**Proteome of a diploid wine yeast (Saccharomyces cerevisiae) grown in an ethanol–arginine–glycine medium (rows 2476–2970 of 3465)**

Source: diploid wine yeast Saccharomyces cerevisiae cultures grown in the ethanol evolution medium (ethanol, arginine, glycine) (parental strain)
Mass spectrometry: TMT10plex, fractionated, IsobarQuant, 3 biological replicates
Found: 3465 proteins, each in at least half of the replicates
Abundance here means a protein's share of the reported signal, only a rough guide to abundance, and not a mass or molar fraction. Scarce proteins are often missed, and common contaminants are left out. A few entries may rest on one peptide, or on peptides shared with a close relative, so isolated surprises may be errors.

gene,description,amount (ppm),found_in
SSF2,Ribosome biogenesis protein SSF2,47,3/3
RRP6,Exosome complex exonuclease RRP6,47,3/3
ECM16,Probable ATP-dependent RNA helicase DHR1,47,3/3
PHO85,Cyclin-dependent protein kinase PHO85,47,3/3
SCP1,Transgelin,47,3/3
RPS31,Ubiquitin-ribosomal protein eS31 fusion protein,47,3/3
CSL4,Exosome complex component CSL4,47,3/3
PXA1,Peroxisomal long-chain fatty acid import protein 2,47,3/3
ADY2,Accumulation of dyads protein 2,47,3/3
TRX1,Thioredoxin-1,47,3/3
VFA1,VPS4-associated protein 1,47,3/3
DSS1,"Exoribonuclease II, mitochondrial",47,3/3
JHD2,Histone demethylase JHD2,47,3/3
COQ3,"Ubiquinone biosynthesis O-methyltransferase, mitochondrial",46,3/3
YAP1801,Clathrin coat assembly protein AP180A,46,3/3
SDH3,"Succinate dehydrogenase [ubiquinone] cytochrome b subunit, mitochondrial",46,3/3
TMA10,Translation machinery-associated protein 10,46,3/3
HAT1,Histone acetyltransferase type B catalytic subunit,46,3/3
FAR10,Factor arrest protein 10,46,3/3
MID2,Cell wall integrity sensor MID2,46,3/3
GTR1,GTP-binding protein GTR1,46,2/3
VNX1,Low affinity vacuolar monovalent cation/H(+) antiporter,46,3/3
RAD14,DNA repair protein RAD14,46,3/3
PRR1,Serine/threonine-protein kinase PRR1,46,3/3
JID1,J domain-containing protein 1,46,3/3
PNS1,Protein PNS1,46,3/3
CAD1,AP-1-like transcription factor YAP2,46,3/3
DGA1,Diacylglycerol O-acyltransferase 1,46,3/3
ERG5,C-22 sterol desaturase ERG5,46,3/3
MTW1,Kinetochore-associated protein MTW1,46,3/3
URB2,Nucleolar pre-ribosomal-associated protein 2,46,3/3
CKA2,Casein kinase II subunit alpha',45,3/3
SPE3,Spermidine synthase SPE3,45,3/3
GAT1,Transcriptional regulatory protein GAT1,45,3/3
ATG1,Serine/threonine-protein kinase ATG1,45,3/3
MGS1,DNA-dependent ATPase MGS1,45,3/3
RIB4,"6,7-dimethyl-8-ribityllumazine synthase",45,3/3
RIM4,Meiotic activator RIM4,45,3/3
ATG7,Ubiquitin-like modifier-activating enzyme ATG7,45,3/3
YDR391C,Uncharacterized protein YDR391C,45,3/3
MED1,Mediator of RNA polymerase II transcription subunit 1,45,3/3
PUT4,Proline-specific permease,45,3/3
BUD8,Bud site selection protein 8,45,3/3
CPR8,Peptidyl-prolyl cis-trans isomerase CYP8,45,3/3
PRI2,DNA primase large subunit,45,3/3
MVP1,Sorting nexin MVP1,45,3/3
AGP2,General amino acid permease AGP2,45,3/3
PTC1,Protein phosphatase 2C homolog 1,45,3/3
SPS19,"Peroxisomal 2,4-dienoyl-CoA reductase SPS19 [(3E)-enoyl-CoA-producing]",45,3/3
NGL1,RNA exonuclease NGL1,44,3/3
CAF120,CCR4-NOT transcriptional complex subunit CAF120,44,3/3
RRT8,Outer spore wall protein RRT8,44,3/3
CDC8,Thymidylate kinase,44,3/3
RNA14,mRNA 3'-end-processing protein RNA14,44,3/3
OAC1,Mitochondrial oxaloacetate transport protein,44,3/3
MDM34,Mitochondrial distribution and morphology protein 34,44,3/3
SKI3,Superkiller protein 3,44,3/3
TRM44,tRNA (uracil-O(2)-)-methyltransferase,44,3/3
KRE2,Glycolipid 2-alpha-mannosyltransferase,44,3/3
OTU1,Ubiquitin thioesterase OTU1,44,3/3
VTC1,Vacuolar transporter chaperone complex subunit 1,44,3/3
SEC11,Signal peptidase complex catalytic subunit SEC11,44,3/3
MSL5,Branchpoint-bridging protein,44,3/3
SCS3,Acyl-coenzyme A diphosphatase SCS3,44,3/3
RPL15B,Large ribosomal subunit protein eL15B,44,3/3
MRS1,Mitochondrial RNA-splicing protein MRS1,44,3/3
YJR149W,Putative nitronate monooxygenase,43,3/3
ROK1,ATP-dependent RNA helicase ROK1,43,3/3
CWC22,Pre-mRNA-splicing factor CWC22,43,3/3
TMA23,Protein TMA23,43,3/3
HEM2,Delta-aminolevulinic acid dehydratase,43,3/3
ERG28,Ergosterol biosynthetic protein 28,43,3/3
ECM31,3-methyl-2-oxobutanoate hydroxymethyltransferase,43,3/3
ASG1,Activator of stress genes 1,43,3/3
UGO1,Mitochondrial fusion and transport protein UGO1,43,3/3
EFM4,Protein-lysine N-methyltransferase EFM4,43,3/3
MDM35,Mitochondrial distribution and morphology protein 35,43,3/3
GEA2,ARF guanine-nucleotide exchange factor 2,43,3/3
URA5,Orotate phosphoribosyltransferase 1,43,3/3
SWC3,SWR1-complex protein 3,43,3/3
YKL065W-A,Uncharacterized protein YKL065W-A,43,3/3
LTE1,Guanine nucleotide exchange factor LTE1,43,3/3
PRP19,Pre-mRNA-processing factor 19,42,3/3
CUZ1,CDC48-associated ubiquitin-like/zinc finger protein 1,42,3/3
PFA4,Palmitoyltransferase PFA4,42,3/3
REP2,Partitioning protein REP2,42,3/3
DAL7,Malate synthase 2,42,3/3
CDC73,Cell division control protein 73,42,3/3
KIN4,Serine/threonine-protein kinase KIN4,42,3/3
YCR090C,UPF0587 protein YCR090C,42,3/3
VPS70,Vacuolar protein sorting-associated protein 70,42,3/3
RTT10,tRNA (34-2'-O)-methyltransferase regulator RTT10,42,3/3
OYE3,NADPH dehydrogenase 3,42,3/3
PXA2,Peroxisomal long-chain fatty acid import protein 1,42,3/3
RPN14,26S proteasome regulatory subunit RPN14,42,3/3
YBL028C,UPF0642 protein YBL028C,42,3/3
ALO1,"D-arabinono-1,4-lactone oxidase",42,3/3
PDE2,"3',5'-cyclic-nucleotide phosphodiesterase 2",42,3/3
IRC5,Uncharacterized ATP-dependent helicase IRC5,42,3/3
CBP2,Cytochrome B pre-mRNA-processing protein 2,41,3/3
ZDS2,Protein ZDS2,41,3/3
MRS6,Rab proteins geranylgeranyltransferase component A,41,3/3
IOC4,ISWI one complex protein 4,41,3/3
YPP1,Cargo-transport protein YPP1,41,3/3
YKL187C,Uncharacterized protein YKL187C,41,3/3
SAT4,Serine/threonine-protein kinase HAL4/SAT4,41,3/3
YAP6,AP-1-like transcription factor YAP6,41,3/3
GPI12,N-acetylglucosaminyl-phosphatidylinositol de-N-acetylase,41,3/3
MCY1,Putative mitochondrial cysteine synthase,41,3/3
SEC15,Exocyst complex component SEC15,41,3/3
MNS1,"Endoplasmic reticulum mannosyl-oligosaccharide 1,2-alpha-mannosidase",41,3/3
VTS1,RNA-binding protein VTS1,41,3/3
DBP6,ATP-dependent RNA helicase DBP6,41,3/3
GLN3,Nitrogen regulatory protein GLN3,41,3/3
IDS2,IME2-dependent-signaling protein,41,3/3
MET4,Transcriptional activator of sulfur metabolism MET4,41,3/3
SED4,Putative guanine nucleotide-exchange factor SED4,41,3/3
PTI1,Protein PTI1,41,3/3
IFA38,Very-long-chain 3-oxoacyl-CoA reductase,41,3/3
EMC4,ER membrane protein complex subunit 4,40,3/3
HIF1,HAT1-interacting factor 1,40,3/3
BXI1,Bax inhibitor 1,40,3/3
YLF2,Obg-like ATPase homolog,40,3/3
ROT2,Glucosidase 2 subunit alpha,40,3/3
YCL012C,UPF0357 protein YCL012C,40,3/3
SNA3,Protein SNA3,40,3/3
PNG1,Peptide-N(4)-(N-acetyl-beta-glucosaminyl)asparagine amidase,40,3/3
SRP102,Signal recognition particle receptor subunit beta,40,3/3
OSM1,Fumarate reductase 2,40,3/3
PDR1,Transcription factor PDR1,40,3/3
REX4,RNA exonuclease 4,40,3/3
UNG1,Uracil-DNA glycosylase,40,3/3
ESF2,Pre-rRNA-processing protein ESF2,40,3/3
FAP7,Adenylate kinase isoenzyme 6 homolog FAP7,39,3/3
DRS2,Phospholipid-transporting ATPase DRS2,39,3/3
YDL086W,Putative carboxymethylenebutenolidase,39,3/3
TFC6,Transcription factor tau 91 kDa subunit,39,3/3
SPE2,S-adenosylmethionine decarboxylase proenzyme,39,3/3
BPT1,Bile pigment transporter 1,39,3/3
YHR033W,Uncharacterized protein YHR033W,39,3/3
RPL39,Large ribosomal subunit protein eL39,39,3/3
ARH1,"Probable NADPH:adrenodoxin oxidoreductase, mitochondrial",39,3/3
RTS2,Zinc finger protein RTS2,39,3/3
YPL191C,Ubiquitin carboxyl-terminal hydrolase MIY1,39,3/3
KEL2,Kelch repeat-containing protein 2,39,3/3
UBP13,Ubiquitin carboxyl-terminal hydrolase 13,39,3/3
SNX41,Sorting nexin-41,39,3/3
TMA20,Translation machinery-associated protein 20,39,3/3
CUL3,Cullin-3,39,3/3
AIR2,Protein AIR2,39,3/3
GLE1,mRNA export factor GLE1,38,3/3
PIR1,Cell wall mannoprotein PIR1,38,3/3
TRA1,SAGA complex/NuA4 acetyltransferase complex subunit TRA1,38,3/3
SEC20,Protein transport protein SEC20,38,3/3
IPI1,Pre-rRNA-processing protein IPI1,38,3/3
TYR1,Prephenate dehydrogenase [NADP(+)],38,3/3
RUB1,NEDD8-like protein RUB1,38,3/3
TAF10,SAGA complex/transcription factor TFIID complex subunit TAF10,38,3/3
RMD1,Sporulation protein RMD1,38,3/3
RLP24,Ribosome biogenesis protein RLP24,38,3/3
COX4,"Cytochrome c oxidase subunit 4, mitochondrial",38,3/3
PMT7,Probable dolichyl-phosphate-mannose--protein mannosyltransferase 7,38,3/3
POL12,DNA polymerase alpha subunit B,38,3/3
RSM10,Small ribosomal subunit protein uS10m,38,3/3
CAB1,Pantothenate kinase CAB1,38,3/3
MOG1,Nuclear import protein MOG1,38,3/3
RPF1,Ribosome production factor 1,38,3/3
HBS1,Elongation factor 1 alpha-like protein,38,3/3
CDC31,Cell division control protein 31,38,3/3
LCB2,Serine palmitoyltransferase 2,38,3/3
PDC2,Protein PDC2,37,3/3
PEX7,Peroxisomal targeting signal 2 receptor,37,3/3
YGR201C,Putative elongation factor 1 gamma homolog,37,3/3
YVC1,Calcium channel YVC1,37,3/3
FAR11,Factor arrest protein 11,37,3/3
ATG33,Autophagy-related protein 33,37,3/3
PKP2,"[Pyruvate dehydrogenase (acetyl-transferring)] kinase 2, mitochondrial",37,3/3
SSH4,Protein SSH4,37,3/3
LEA1,U2 small nuclear ribonucleoprotein A',37,3/3
EMW1,Essential for maintenance of the cell wall protein 1,37,3/3
KIC1,Serine/threonine-protein kinase KIC1,37,3/3
SSN2,Mediator of RNA polymerase II transcription subunit 13,37,3/3
SKO1,CRE-binding bZIP protein SKO1,36,3/3
ERP4,Protein ERP4,36,3/3
SHE4,SWI5-dependent HO expression protein 4,36,3/3
RTT109,Histone acetyltransferase RTT109,36,3/3
MRPL19,Large ribosomal subunit protein uL11m,36,3/3
INP51,"Phosphatidylinositol 4,5-bisphosphate 5-phosphatase INP51",36,3/3
YMR206W,Uncharacterized protein YMR206W,36,3/3
RSC6,Chromatin structure-remodeling complex protein RSC6,36,3/3
TFB2,General transcription and DNA repair factor IIH subunit TFB2,36,3/3
TAE1,Alpha N-terminal protein methyltransferase 1,36,3/3
NSG1,Protein NSG1,36,3/3
PEX34,Peroxisomal membrane protein PEX34,36,3/3
RIB2,Bifunctional protein RIB2,36,3/3
RAD10,DNA repair protein RAD10,36,3/3
AIM10,"Probable proline--tRNA ligase, mitochondrial",36,3/3
HRD3,ERAD-associated E3 ubiquitin-protein ligase component HRD3,36,3/3
YML082W,Putative cystathionine gamma-synthase YML082W,36,3/3
FUN19,SWIRM domain-containing protein FUN19,36,3/3
SBH2,Protein transport protein SBH2,35,3/3
LDO45,Lipid droplet organization protein LDO45,35,3/3
FES1,Hsp70 nucleotide exchange factor FES1,35,3/3
RAF1,Trans-acting factor D,35,3/3
VPS53,Vacuolar protein sorting-associated protein 53,35,3/3
GPX2,Glutathione peroxidase-like peroxiredoxin 2,35,3/3
KTR7,Probable mannosyltransferase KTR7,35,3/3
MSK1,"Lysine--tRNA ligase, mitochondrial",35,3/3
MTM1,Mitochondrial carrier protein MTM1,35,3/3
RAD5,DNA repair protein RAD5,34,3/3
VTI1,t-SNARE VTI1,34,3/3
RUP1,UBA domain-containing protein RUP1,34,3/3
CAF40,Protein CAF40,34,3/3
RFM1,Repression factor of MSEs protein 1,34,3/3
TFA1,Transcription initiation factor IIE subunit alpha,34,3/3
GIR2,Protein GIR2,34,3/3
BNA7,Kynurenine formamidase,34,3/3
TRM10,tRNA (guanine(9)-N1)-methyltransferase,34,3/3
HIR2,Protein HIR2,34,3/3
HMX1,Heme-binding protein HMX1,34,3/3
COX23,"Cytochrome c oxidase-assembly factor COX23, mitochondrial",34,3/3
GPC1,Glycerophosphocholine acyltransferase 1,34,3/3
YKL091C,CRAL-TRIO domain-containing protein YKL091C,34,3/3
HSM3,DNA mismatch repair protein HSM3,34,3/3
IOC3,ISWI one complex protein 3,34,3/3
RKR1,E3 ubiquitin-protein ligase listerin,34,3/3
CYK3,Cytokinesis protein 3,34,3/3
COG2,Conserved oligomeric Golgi complex subunit 2,34,3/3
RSC3,Chromatin structure-remodeling complex protein RSC3,34,3/3
RKM2,Ribosomal lysine N-methyltransferase 2,34,3/3
HST1,NAD-dependent protein deacetylase HST1,34,3/3
YPT35,Endosomal/vacuolar adapter protein YPT35,34,3/3
PEX14,Peroxisomal membrane protein PEX14,34,3/3
CHA1,Catabolic L-serine/threonine dehydratase,34,3/3
BOL1,BolA-like protein 1,34,3/3
YGL039W,Putative uncharacterized oxidoreductase YGL039W,33,3/3
YBL029W,Uncharacterized protein YBL029W,33,3/3
ATE1,Arginyl-tRNA--protein transferase 1,33,3/3
LSM4,LSM complex subunit LSM4,33,3/3
IKS1,Probable serine/threonine-protein kinase IKS1,33,3/3
POP3,Ribonucleases P/MRP protein subunit POP3,33,3/3
FMP42,Protein FMP42,33,3/3
ATP23,Mitochondrial inner membrane protease ATP23,33,3/3
SWR1,Helicase SWR1,33,3/3
CCA1,"CCA tRNA nucleotidyltransferase, mitochondrial",33,3/3
MRP13,Small ribosomal subunit protein mS27,33,3/3
DNA2,DNA replication ATP-dependent helicase/nuclease DNA2,33,3/3
YER152C,Uncharacterized protein YER152C,33,3/3
CAP1,F-actin-capping protein subunit alpha,33,3/3
BUD32,EKC/KEOPS complex subunit BUD32,33,3/3
HOG1,Mitogen-activated protein kinase HOG1,33,3/3
SWC4,SWR1-complex protein 4,33,3/3
PEA2,Protein PEA2,33,3/3
ZNG1,Zinc-regulated GTPase metalloprotein activator 1,33,3/3
MRP4,Small ribosomal subunit protein uS2m,33,3/3
YCG1,Condensin complex subunit 3,33,3/3
YLR271W,Uncharacterized protein YLR271W,33,3/3
CFT1,Protein CFT1,33,3/3
TIM17,Mitochondrial import inner membrane translocase subunit TIM17,33,3/3
PHO91,Low-affinity phosphate transporter PHO91,33,3/3
ARC35,Actin-related protein 2/3 complex subunit 2,32,3/3
YEL043W,Uncharacterized protein YEL043W,32,3/3
TRM82,tRNA (guanine-N(7)-)-methyltransferase non-catalytic subunit TRM82,32,3/3
DMA2,E3 ubiquitin-protein ligase DMA2,32,3/3
APD1,Actin patches distal protein 1,32,3/3
PXP2,Peroxisomal protein 2,32,3/3
COQ4,"Ubiquinone biosynthesis protein COQ4, mitochondrial",32,3/3
ALG3,"Dol-P-Man:Man(5)GlcNAc(2)-PP-Dol alpha-1,3-mannosyltransferase",32,3/3
IES5,Ino eighty subunit 5,32,3/3
MME1,Mitochondrial magnesium exporter 1,32,3/3
ASM4,Nucleoporin ASM4,32,3/3
TAX4,Protein TAX4,32,3/3
YSP2,Membrane-anchored lipid-binding protein YSP2,32,3/3
TY1B-H,Transposon Ty1-H Gag-Pol polyprotein,32,3/3
UPS1,"Protein UPS1, mitochondrial",32,3/3
NAM2,"Leucine--tRNA ligase, mitochondrial",31,3/3
ANR2,Uncharacterized protein ANR2,31,3/3
ROY1,Non-SCF-type F-box protein ROY1,31,3/3
MNN2,"Alpha-1,2-mannosyltransferase MNN2",31,3/3
RPD3,Histone deacetylase RPD3,31,3/3
POL2,DNA polymerase epsilon catalytic subunit A,31,3/3
SPC72,Gamma tubulin complex adapter SPC72,31,3/3
PEX13,Peroxisomal membrane protein PEX13,31,3/3
UGX2,Protein UGX2,31,3/3
YBR241C,Probable metabolite transport protein YBR241C,31,3/3
PEP8,Carboxypeptidase Y-deficient protein 8,31,3/3
SKG6,Protein SKG6,31,3/3
TRL1,tRNA ligase,31,3/3
YLR456W,Pyridoxamine 5'-phosphate oxidase YLR456W homolog,31,3/3
GLC7,Serine/threonine-protein phosphatase PP1-2,31,3/3
GIM3,Prefoldin subunit 4,31,3/3
NBP1,NAP1-binding protein,31,3/3
MRPS8,Small ribosomal subunit protein uS8m,31,3/3
HDA3,HDA1 complex subunit 3,31,3/3
OPY1,Pleckstrin homology domain protein OPY1,31,3/3
SEC8,Exocyst complex component SEC8,30,3/3
TFB3,RNA polymerase II transcription factor B subunit 3,30,3/3
NMD5,Nonsense-mediated mRNA decay protein 5,30,3/3
DUS1,tRNA-dihydrouridine(16/17) synthase [NAD(P)(+)],30,3/3
MDM36,Mitochondrial distribution and morphology protein 36,30,3/3
ATP25,"ATPase synthesis protein 25, mitochondrial",30,3/3
TUB1,Tubulin alpha-1 chain,30,3/3
PIG2,GSY2-interacting protein PIG2,30,3/3
LEU9,"2-isopropylmalate synthase 2, mitochondrial",30,3/3
RMD8,Sporulation protein RMD8,30,3/3
UBX3,UBX domain-containing protein 3,30,3/3
ARL3,ADP-ribosylation factor-like protein 3,30,3/3
DFG5,"Mannan endo-1,6-alpha-mannosidase DFG5",30,3/3
DAL2,Allantoicase,30,3/3
SIF2,SIR4-interacting protein SIF2,30,3/3
PRS2,Ribose-phosphate pyrophosphokinase 2,30,3/3
YKR078W,Uncharacterized protein YKR078W,30,3/3
SGF73,SAGA complex subunit SGF73,30,3/3
VPS30,Vacuolar protein sorting-associated protein 30,30,2/3
PLB2,Lysophospholipase 2,30,3/3
RAD16,DNA repair protein RAD16,30,3/3
CSS1,Secreted protein CSS1,30,3/3
ELO3,Fatty acid elongase 3,30,3/3
AST2,Protein AST2,30,3/3
EDC1,Enhancer of mRNA-decapping protein 1,30,3/3
RRD2,Serine/threonine-protein phosphatase 2A activator 2,30,3/3
RPL22A,Large ribosomal subunit protein eL22A,30,3/3
CYC2,Cytochrome c mitochondrial import factor CYC2,30,3/3
STE12,Protein STE12,29,3/3
PRP21,Pre-mRNA-splicing factor PRP21,29,3/3
AIM39,"Altered inheritance of mitochondria protein 39, mitochondrial",29,3/3
NPR3,Nitrogen permease regulator 3,29,3/3
SRP101,Signal recognition particle receptor subunit alpha homolog,29,3/3
SIZ1,E3 SUMO-protein ligase SIZ1,29,3/3
SPC105,Outer kinetochore KNL1 complex subunit SPC105,29,3/3
BCH1,Protein BCH1,29,3/3
HMG2,3-hydroxy-3-methylglutaryl-coenzyme A reductase 2,29,3/3
ESA1,Histone acetyltransferase ESA1,29,3/3
PEX17,Peroxisomal membrane protein PEX17,29,3/3
ARP7,Actin-related protein 7,29,3/3
ETT1,Enhancer of translation termination 1,29,3/3
LAS1,Protein LAS1,29,3/3
YJL133C-A,Uncharacterized protein YJL133C-A,29,3/3
RPM2,"Ribonuclease P protein component, mitochondrial",29,3/3
YKL033W-A,Probable pseudouridine-5'-phosphatase YKL033W-A,29,3/3
BUL1,Ubiquitin ligase-binding protein BUL1,29,3/3
ALG6,"Dolichyl pyrophosphate Man9GlcNAc2 alpha-1,3-glucosyltransferase",29,3/3
TAF3,Transcription initiation factor TFIID subunit 3,29,3/3
EMP46,Protein EMP46,29,3/3
VPS34,Phosphatidylinositol 3-kinase VPS34,29,3/3
BRF1,Transcription factor IIIB 70 kDa subunit,29,3/3
HUA1,Proline-rich protein HUA1,29,3/3
PHO90,Low-affinity phosphate transporter PHO90,28,3/3
QNS1,Glutamine-dependent NAD(+) synthetase,28,3/3
LAA2,Clathrin adapter accessory protein LAA2,28,3/3
DBF2,Cell cycle protein kinase DBF2,28,3/3
STB2,Protein STB2,28,3/3
FYV10,GID complex subunit 9,28,3/3
YKL107W,Uncharacterized oxidoreductase YKL107W,28,3/3
MDR1,GTPase-activating protein GYP2,28,3/3
RNH70,RNA exonuclease 1,28,3/3
MET7,Folylpolyglutamate synthase,28,3/3
VAM3,Syntaxin VAM3,28,3/3
YNL108C,Uncharacterized protein YNL108C,28,3/3
SRB4,Mediator of RNA polymerase II transcription subunit 17,28,3/3
URA8,CTP synthase 2,28,3/3
CDD1,Cytidine deaminase,28,3/3
IMP3,U3 small nucleolar ribonucleoprotein protein IMP3,28,3/3
PML1,Pre-mRNA leakage protein 1,28,3/3
PUP3,Proteasome subunit beta type-3,28,3/3
YPL108W,Uncharacterized protein YPL108W,28,3/3
TIM8,Mitochondrial import inner membrane translocase subunit TIM8,28,3/3
DCK1,DOCK-like protein 1,28,3/3
CEF1,Pre-mRNA-splicing factor CEF1,28,3/3
SNG1,Nitrosoguanidine resistance protein SNG1,28,3/3
PEX1,Peroxisomal ATPase PEX1,28,3/3
GYP7,GTPase-activating protein GYP7,28,3/3
TRM1,"tRNA (guanine(26)-N(2))-dimethyltransferase, mitochondrial",28,3/3
AEP3,ATPase expression protein 3,28,3/3
YKL100C,Probable intramembrane protease YKL100C,27,3/3
MDE1,Methylthioribulose-1-phosphate dehydratase,27,3/3
PSK1,Serine/threonine-protein kinase PSK1,27,3/3
YLL032C,KH domain-containing protein YLL032C,27,3/3
LYS14,Lysine biosynthesis regulatory protein LYS14,27,3/3
GIS4,Protein GIS4,27,3/3
MET18,DNA repair/transcription protein MET18/MMS19,27,3/3
APA1,Protein APA1,27,3/3
PRP42,U1 small nuclear ribonucleoprotein component PRP42,27,3/3
MTO1,Mitochondrial translation optimization protein 1,27,3/3
WWM1,WW domain-containing protein WWM1,27,3/3
RPS30A,Small ribosomal subunit protein eS30A,27,3/3
MCT1,"Malonyl CoA-acyl carrier protein transacylase, mitochondrial",27,3/3
URH1,Uridine nucleosidase,27,3/3
SAP1,Protein SAP1,27,3/3
CDC27,Anaphase-promoting complex subunit CDC27,27,3/3
WHI5,G1-specific transcriptional repressor WHI5,27,3/3
NDC80,Kinetochore protein NDC80,27,3/3
UBR1,E3 ubiquitin-protein ligase UBR1,27,3/3
UBX6,UBX domain-containing protein 6,27,3/3
ORC6,Origin recognition complex subunit 6,26,3/3
ISY1,Pre-mRNA-splicing factor ISY1,26,3/3
UBP12,Ubiquitin carboxyl-terminal hydrolase 12,26,3/3
TFS1,Carboxypeptidase Y inhibitor,26,3/3
SUA7,Transcription initiation factor IIB,26,3/3
LAA1,AP-1 accessory protein LAA1,26,3/3
SAD1,Pre-mRNA-splicing factor SAD1,26,3/3
EXP1,ER export of PMA1 protein 1,26,3/3
YPL113C,Putative 2-hydroxyacid dehydrogenase YPL113C,26,3/3
DCP1,mRNA-decapping enzyme subunit 1,26,3/3
ABZ2,Aminodeoxychorismate lyase,26,3/3
MLF3,Protein MLF3,26,3/3
VPS51,Vacuolar protein sorting-associated protein 51,26,3/3
RPC25,DNA-directed RNA polymerase III subunit RPC8,26,3/3
BMT5,25S rRNA (uridine(2634)-N(3))-methyltransferase,26,3/3
SOV1,"Protein SOV1, mitochondrial",26,3/3
BUD20,Bud site selection protein 20,26,3/3
JEM1,DnaJ-like chaperone JEM1,26,3/3
ENT4,Epsin-4,26,3/3
LRO1,Phospholipid:diacylglycerol acyltransferase,26,3/3
YPR010C-A,UPF0495 protein YPR010C-A,26,3/3
NUD1,Protein NUD1,26,3/3
FDC1,Ferulic acid decarboxylase 1,26,3/3
HAP2,Transcriptional activator HAP2,26,3/3
SFT2,Protein transport protein SFT2,26,3/3
YGR026W,Uncharacterized membrane protein YGR026W,26,3/3
YJR107C-A,Uncharacterized protein YJR107C-A,26,3/3
TSC10,3-ketodihydrosphingosine reductase TSC10,26,3/3
ERG29,Ergosterol biosynthesis protein 29,26,3/3
APM1,AP-1 complex subunit mu-1-I,26,3/3
NCR1,NPC intracellular sterol transporter 1-related protein 1,25,3/3
SEC62,Translocation protein SEC62,25,3/3
ASH1,Transcriptional regulatory protein ASH1,25,3/3
VMA16,V-type proton ATPase subunit c'',25,3/3
SMC5,Structural maintenance of chromosomes protein 5,25,3/3
PEF1,Peflin,25,3/3
APN1,Apurinic-apyrimidinic endonuclease 1,25,3/3
ARD1,N-terminal acetyltransferase A complex catalytic subunit ARD1,25,3/3
ESL1,EST/SMG-like protein 1,25,3/3
FDO1,Protein FDO1,25,3/3
CTF18,Chromosome transmission fidelity protein 18,25,3/3
MTC3,"Maintenance of telomere capping protein 3, mitochondrial",25,3/3
CBT1,Cytochrome b termination protein 1,25,3/3
ALG1,Chitobiosyldiphosphodolichol beta-mannosyltransferase,25,3/3
UGA3,Transcriptional activator protein UGA3,25,3/3
ROG1,Putative lipase ROG1,25,3/3
RAD28,Radiation-sensitive protein 28,25,3/3
DAL1,Allantoinase,25,3/3
IES4,Ino eighty subunit 4,25,3/3
RGT1,Glucose transport transcription regulator RGT1,25,3/3
YML119W,Uncharacterized protein YML119W,25,3/3
RAV1,Regulator of V-ATPase in vacuolar membrane protein 1,24,3/3
MMT2,Mitochondrial metal transporter 2,24,3/3
PLB3,Lysophospholipase 3,24,3/3
TOS1,"Probable circularly permuted 1,3-beta-glucanase TOS1",24,3/3
URN1,Pre-mRNA-splicing factor URN1,24,3/3
SHE2,SWI5-dependent HO expression protein 2,24,3/3
PEP5,E3 ubiquitin-protein ligase PEP5,24,3/3
PRP22,Pre-mRNA-splicing factor ATP-dependent RNA helicase PRP22,24,3/3
VMA22,Vacuolar ATPase assembly protein VMA22,24,3/3
HOR7,Protein HOR7,24,3/3
SET1,"Histone-lysine N-methyltransferase, H3 lysine-4 specific",24,3/3
PLP1,Phosducin-like protein 1,24,3/3
MCP2,ABC1 family protein MCP2,24,3/3
MOB1,DBF2 kinase activator protein MOB1,24,3/3
YFR018C,Uncharacterized protein YFR018C,24,3/3
TGS1,Trimethylguanosine synthase,24,3/3
AQY1,Aquaporin-1,24,3/3
FAP1,FKBP12-associated protein 1,24,3/3
IES3,Ino eighty subunit 3,24,3/3
SEO1,Probable transporter SEO1,24,3/3
YBR255C-A,Uncharacterized protein YBR255C-A,24,3/3
EXO70,Exocyst complex component EXO70,24,3/3
USA1,U1 SNP1-associating protein 1,24,3/3
MPC3,Mitochondrial pyruvate carrier 3,24,3/3
ATO2,Ammonia transport outward protein 2,24,3/3
AAP1,Alanine/arginine aminopeptidase,24,3/3
UTP21,U3 small nucleolar RNA-associated protein 21,24,3/3
AYR1,NADPH-dependent 1-acyldihydroxyacetone phosphate reductase,23,3/3
GAP1,General amino-acid permease GAP1,23,2/3
SAC3,Nuclear mRNA export protein SAC3,23,3/3
PYK2,Pyruvate kinase 2,23,3/3
TRS65,Trafficking protein particle complex II-specific subunit 65,23,3/3
EUG1,Protein disulfide-isomerase EUG1,23,3/3
IDP3,Isocitrate dehydrogenase [NADP],23,3/3
ARC40,Actin-related protein 2/3 complex subunit 1,23,3/3
AIM34,"Altered inheritance of mitochondria protein 34, mitochondrial",23,3/3
MAG2,E3 ubiquitin-protein ligase MAG2,23,3/3
YEH1,Sterol esterase 1,23,3/3
DSL1,Protein transport protein DSL1,23,3/3
RPO41,"DNA-directed RNA polymerase, mitochondrial",23,3/3
MET28,Transcriptional activator of sulfur metabolism MET28,23,3/3
TRS20,Trafficking protein particle complex subunit 20,23,3/3
PCP1,"Rhomboid protein 1, mitochondrial",23,3/3
MRN1,RNA-binding protein MRN1,23,3/3
RKM1,Ribosomal lysine N-methyltransferase 1,23,3/3
CGR1,rRNA-processing protein CGR1,23,3/3
ERG8,Phosphomevalonate kinase,23,3/3
TIM21,Mitochondrial import inner membrane translocase subunit TIM21,23,3/3
CLB2,G2/mitotic-specific cyclin-2,23,3/3
BUB3,Spindle assembly checkpoint protein BUB3,23,3/3